Title: LPE 22:5

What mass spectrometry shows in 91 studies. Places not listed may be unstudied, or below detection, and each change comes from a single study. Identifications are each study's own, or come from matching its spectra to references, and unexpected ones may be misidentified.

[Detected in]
- liver (Mus musculus): 14 studies
- blood plasma (Homo sapiens): 12 studies
- blood serum (Homo sapiens): 7 studies
- blood plasma (Mus musculus): 4 studies
- kidney (Mus musculus): 3 studies
- skeletal muscle (Mus musculus): 3 studies
- sciatic nerve (Mus musculus): 3 studies
- lung (Mus musculus): 3 studies
- cerebral cortex (Mus musculus): 3 studies
- left ventricle (Homo sapiens): 2 studies
- blood serum (Mus musculus): 2 studies
- basal ganglia (Mus musculus): 2 studies
- cerebellum (Mus musculus): 2 studies
- hippocampus (Mus musculus): 2 studies
- hypothalamus (Mus musculus): 2 studies
- medulla (Mus musculus): 2 studies
- midbrain (Mus musculus): 2 studies
- olfactory bulb (Mus musculus): 2 studies
- pons (Mus musculus): 2 studies
- thalamus (Mus musculus): 2 studies
- eggs (Aedes albopictus): 1 study
- 1771 cells (Canis lupus familiaris): 1 study
- 17CM98 cells (Canis lupus familiaris): 1 study
- Abram cells (Canis lupus familiaris): 1 study
- Bliley cells (Canis lupus familiaris): 1 study
- C2 cells (Canis lupus familiaris): 1 study
- CML6M cells (Canis lupus familiaris): 1 study
- CMT12 cells (Canis lupus familiaris): 1 study
- CMT27 cells (Canis lupus familiaris): 1 study
- CTAC cells (Canis lupus familiaris): 1 study
- Cindy-HSA cells (Canis lupus familiaris): 1 study
- D17 cells (Canis lupus familiaris): 1 study
- DH82 cells (Canis lupus familiaris): 1 study
- Den-HSA cells (Canis lupus familiaris): 1 study
- Gracie cells (Canis lupus familiaris): 1 study
- HMPOS cells (Canis lupus familiaris): 1 study
- Jones cells (Canis lupus familiaris): 1 study
- Kinsey cells (Canis lupus familiaris): 1 study
- McKinley cells (Canis lupus familiaris): 1 study
- Moresco cells (Canis lupus familiaris): 1 study
- Nike cells (Canis lupus familiaris): 1 study
- OS24 cells (Canis lupus familiaris): 1 study
- OSA8 cells (Canis lupus familiaris): 1 study
- PARKS cells (Canis lupus familiaris): 1 study
- SB cells (Canis lupus familiaris): 1 study
- STSA-1 cells (Canis lupus familiaris): 1 study
- Tyler1 cells (Canis lupus familiaris): 1 study
- Tyler2 cells (Canis lupus familiaris): 1 study
- Yamane cells (Canis lupus familiaris): 1 study
- skeletal muscle (Danio rerio): 1 study
- white adipose tissue (Homo sapiens): 1 study
- Huh7 cells (Homo sapiens): 1 study
- Huh-7 Lok cells (Homo sapiens): 1 study
- GSC 8-11 cells (Homo sapiens): 1 study
- pancreatic cyst fluid (Homo sapiens): 1 study
- skeletal muscle (Homo sapiens): 1 study
- muscle (Homo sapiens): 1 study
- liver (Homo sapiens): 1 study
- esophagus (Homo sapiens): 1 study
- prostate (Homo sapiens): 1 study
- 22Rv1 cells (Homo sapiens): 1 study
- umbilical cord blood plasma (Homo sapiens): 1 study
- cord blood plasma (Homo sapiens): 1 study
- brain organoids (Homo sapiens): 1 study
- saliva (Homo sapiens): 1 study
- adipose stem cells (Homo sapiens): 1 study
- HEK293T cells (Homo sapiens): 1 study
- A375 cells (Homo sapiens): 1 study
- hippocampus (Homo sapiens): 1 study
- MDA-MB-231 cells (Homo sapiens): 1 study
- MCF-7 cells (Homo sapiens): 1 study
- A549 cells (Homo sapiens): 1 study
- MIA PaCa-2 cells (Homo sapiens): 1 study
- frontal cortex (Homo sapiens): 1 study
- blood (Homo sapiens): 1 study
- RCC4 cells (Homo sapiens): 1 study
- dorsolateral prefrontal cortex (Homo sapiens): 1 study
- glioblastoma stem cells (Homo sapiens): 1 study
- C2C12 cells (Mus musculus): 1 study
- adrenal gland (Mus musculus): 1 study
- brown adipose tissue (Mus musculus): 1 study
- ear skin (Mus musculus): 1 study
- eye (Mus musculus): 1 study
- small intestine (Mus musculus): 1 study
- testis (Mus musculus): 1 study
- retina (Mus musculus): 1 study
- dorsal root ganglion (Mus musculus): 1 study
- macrophages (Mus musculus): 1 study
- epididymal adipose tissue (Mus musculus): 1 study
- bone marrow-derived macrophages (Mus musculus): 1 study
- lung airways (Mus musculus): 1 study
- lung (Mus musculus with Mycobacterium tuberculosis): 1 study
- inguinal adipose tissue (Mus musculus): 1 study
- perigonadal adipose tissue (Mus musculus): 1 study
- KPC cells (Mus musculus): 1 study
- tumor allograft (Mus musculus): 1 study
- liver tumor (Mus musculus): 1 study
- CD8+ T cells (Mus musculus): 1 study
- mPDAC1 cells (Mus musculus): 1 study
- pancreatic cancer cells (Mus musculus): 1 study
- CD4+ T cells (Mus musculus): 1 study
- spinal cord (Mus musculus): 1 study
- brain (Mus musculus): 1 study
- spleen (Myotis lucifugus): 1 study
- spleen (Myotis lucifugus with Pseudogymnoascus destructans): 1 study
- white adipose tissue (Myotis lucifugus): 1 study
- blood plasma (Rattus norvegicus): 1 study
- supraspinatus muscle (Rattus norvegicus): 1 study
- distal colon (Rattus norvegicus): 1 study
- colon (Rattus norvegicus): 1 study
- intestinal neoplasm (Rattus norvegicus): 1 study
- cultured cells (Trypanosoma brucei brucei): 1 study
- optic chiasm (Xenopus laevis): 1 study
- optic tectum (Xenopus laevis): 1 study

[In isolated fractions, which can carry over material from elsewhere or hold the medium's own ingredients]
- frontal cortex, extracellular vesicles (Homo sapiens): 1 study
- skeletal muscle, mitochondria (Mus musculus): 1 study
- gastrocnemius muscle, mitochondria (Rattus norvegicus): 1 study

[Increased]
- lauric acid-rich diet vs normal chow, both with vehicle — plasma of female mice with experimental autoimmune encephalomyelitis — 3.3x (n=9)
- trans vs cis unsaturated high-fat diet — blood plasma of Ldlr-/- mice fed a high-fat diet enriched in trans unsaturated fatty acids vs blood plasma of Ldlr-/- mice fed a high-fat diet enriched in cis unsaturated fatty acids — 2.5x (n=10)
- low-fiber purified diet vs chow, both with anti-PD-1 — serum of female C57BL/6J mice bearing subcutaneous tumors — 7.2x (n=8)
- TLR3 ligand (48 h) vs untreated — bone marrow-derived macrophages from C57BL/6J mice — 1.6x (n=4)
- TLR4 ligand (48 h) vs untreated, in MyD88 knockout — bone marrow-derived macrophages from C57BL/6J mice — 1.5x (n=4)
- MMV688776 (0.5 µM, 5 h) vs DMSO — cultured bloodstream-form Trypanosoma brucei brucei strain 427 cells — 2.5x (n=3)
- MMV688796 (0.5 µM, 5 h) vs DMSO — cultured bloodstream-form Trypanosoma brucei brucei strain 427 cells — 4.6x (n=3)
- MMV688797 (0.5 µM, 5 h) vs DMSO — cultured bloodstream-form Trypanosoma brucei brucei strain 427 cells — 2.2x (n=4)
- MMV688958 (0.5 µM, 5 h) vs DMSO — cultured bloodstream-form Trypanosoma brucei brucei strain 427 cells — 3.1x (n=4)
- Fads2 knockout vs wild type — kidney of 8-10 week old male C57BL/6J mice — 1.7x (n=3)
- myriocin vs no myriocin, both on cis-fatty-acid high-fat diet — liver of Ldlr-/- mice — 1.9x (n=10)
- trans-fatty-acid vs cis-fatty-acid high-fat diet — liver of Ldlr-/- mice — 3.9x (n=10)
- 4 weeks after Mycobacterium tuberculosis infection vs uninfected — lung of adult female BALB/c mice — 2.2x (n=6)
- lipid-depleted vs lipid-replete serum, in TIFM — KrasG12D; Trp53-null mouse pancreatic ductal adenocarcinoma cells (mPDAC1) cultured in TIFM — 2.7x (n=3)
- lipid-depleted vs lipid-replete serum, in TIFM + arginine — KrasG12D; Trp53-null mouse pancreatic ductal adenocarcinoma cells (mPDAC1) cultured in TIFM supplemented with 1.149 mM arginine — 3.8x (n=3)
- arginine supplementation (1.149 mM) vs none, in TIFM with lipid-replete serum — KrasG12D; Trp53-null mouse pancreatic ductal adenocarcinoma cells (mPDAC1) cultured in TIFM supplemented with 1.149 mM arginine vs KrasG12D; Trp53-null mouse pancreatic ductal adenocarcinoma cells (mPDAC1) cultured in TIFM — 2.3x (n=3)
- Babesia divergens infection vs uninfected — human A+ erythrocyte cultures (pellets) — 8.8x (n=4)
- Fads2 knockout vs wild type — skeletal muscle of 8-10 week old male C57BL/6J mice — 1.7x (n=3)

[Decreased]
- deoxycholic acid in drinking water vs plain water, both on chow diet — serum of adult male C57BL/6 mice — 1.5x (n=11)
- gallstone disease with Liver-Gallbladder Damp-Heat syndrome vs healthy — serum of adult humans with gallstone disease vs serum of adult humans — 1.6x (n=28)
- 16 weeks vs 3 weeks old — cerebral cortex of male and female C57BL/6NCrl mice — 3.1x (n=16)
- ozone (2 ppm, 3 h) vs room air in WT mice — lungs of 10-week-old female WT C57BL/6J mice — 3.5x (n=8)
- aged (112 weeks) vs young (8 weeks) — femoral muscle of male C57BL/6J mice — 1.6x (n=5)
- 10 days after rotator cuff tear vs before tear — left supraspinatus muscle of rats — 3.7x (n=5)
- 60 days after rotator cuff tear vs before tear — left supraspinatus muscle of rats — 2.8x (n=5)
- Fads2 knockout vs wild type — testis of 8-10 week old male C57BL/6J mice — 87x (n=3)

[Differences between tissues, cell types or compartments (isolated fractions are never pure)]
- cord blood vs first trimester maternal plasma — Homo sapiens — 2.6x higher (n=44)